Title: SNRPB (Small nuclear ribonucleoprotein-associated protein B'), Bos taurus

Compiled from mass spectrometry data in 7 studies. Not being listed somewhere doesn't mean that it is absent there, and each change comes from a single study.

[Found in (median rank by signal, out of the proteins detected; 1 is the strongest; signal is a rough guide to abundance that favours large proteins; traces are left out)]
- myoblasts | no. 260 of 4800 (1 study)
- cumulus cells | no. 840 of 2100 (1 study)
- rumen epithelium | no. 1100 of 3000 (1 study)
- sperm | no. 1200 of 2500 (1 study)
- kidney | no. 1900 of 5200 (1 study)
- arcuate nucleus | no. 2800 of 4300 (1 study)

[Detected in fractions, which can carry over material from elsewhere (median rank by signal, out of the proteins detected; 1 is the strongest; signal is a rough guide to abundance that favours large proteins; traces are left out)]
- endometrium, decellularized extracellular matrix | no. 300 of 1900 (1 study)
- oviduct, decellularized extracellular matrix | no. 590 of 2500 (1 study)
- ovarian medulla, decellularized extracellular matrix | no. 620 of 2200 (1 study)

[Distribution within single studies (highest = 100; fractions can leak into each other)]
- endometrium decellularized extracellular matrix 100, ovarian cortex decellularized extracellular matrix 53, oviduct decellularized extracellular matrix 50, ovarian medulla decellularized extracellular matrix 48

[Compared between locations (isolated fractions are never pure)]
- Bos taurus decellularized extracellular matrix | endometrium vs oviduct | 1.8× higher (n=10)